## Droj2 – DnaJ-like-2, isoform A, Drosophila melanogaster

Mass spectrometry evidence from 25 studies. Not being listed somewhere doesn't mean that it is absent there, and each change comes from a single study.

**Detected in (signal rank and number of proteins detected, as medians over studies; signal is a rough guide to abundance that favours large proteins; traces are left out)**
testis: #84 of 5700 (1 study)
embryo: #120 of 1600 (1 study)
S2 cells: #200 of 1400 (1 study)
S2R+ cells: #390 of 4200 (1 study)
head: #460 of 5300 (3 studies, 440 to 610)
S2 cells (Drosophila melanogaster with Cricket paralysis virus): #240 of 1400 (1 study)
flight muscle: #440 of 2200 (1 study)
larva: #710 of 5100 (2 studies, 690 to 730)
whole body: #600 of 3100 (3 studies, 310 to 950)
prepupa: #1200 of 6900 (1 study)
female reproductive tract: #780 of 1700 (1 study)
midgut: #730 of 1400 (3 studies, 320 to 840)
male accessory gland: #780 of 1500 (1 study)

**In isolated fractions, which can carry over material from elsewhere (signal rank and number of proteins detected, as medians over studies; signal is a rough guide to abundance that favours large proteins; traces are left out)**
embryo, nucleus: #150 of 3600 (1 study)
L2-4 cells, final pellet: #200 of 3300 (1 study)
S2 cells, lipid droplets: #230 of 4100 (1 study)
L2-4 cells, chromatin: #210 of 3400 (1 study)
L2-4 cells, membranes: #250 of 3900 (1 study)
L2-4 cells, soluble nuclear extract: #300 of 3800 (1 study)
L2-4 cells, cytoplasm: #340 of 3300 (1 study)
brain, mitochondria: #350 of 2000 (1 study)
Kc167 cells, nucleus: #530 of 3600 (1 study)

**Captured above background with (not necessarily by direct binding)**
Golgi Mgat2-TurboID vs lacZ without TurboID — NeutrAvidin pull-downs of biotinylated proteins from fat body of Drosophila melanogaster larvae 0 h after wing imaginal disc ablation — quantified only in Golgi Mgat2-TurboID (n=3)
cytosolic V5-TurboID vs lacZ without TurboID — NeutrAvidin pull-downs of biotinylated proteins from fat body of Drosophila melanogaster larvae 0 h after wing imaginal disc ablation — quantified only in cytosolic V5-TurboID (n=3)
Golgi Mgat2-TurboID vs lacZ without TurboID — NeutrAvidin pull-downs of biotinylated proteins from fat body of non-ablated Drosophila melanogaster larvae, sampled at the 0 h time point — quantified only in Golgi Mgat2-TurboID (n=3)
cytosolic V5-TurboID vs lacZ without TurboID — NeutrAvidin pull-downs of biotinylated proteins from fat body of non-ablated Drosophila melanogaster larvae, sampled at the 0 h time point — quantified only in cytosolic V5-TurboID (n=3)
Zucchini-TurboID pull-down vs NES-TurboID control — ovaries of transgenic Drosophila melanogaster expressing TurboID fusions — 2.3× (n=6)
dSTING-MiniTurbo pull-down vs EGFP control — streptavidin pull-downs of biotinylated proteins from Drosophila S2 cells — 2.7× (n=6)
Cmb:GFP with GFP nanobody-TurboID vs flies without Cmb:GFP — streptavidin pull-downs from testes lysates of Drosophila expressing GFP nanobody-TurboID — 4.9× (n=3)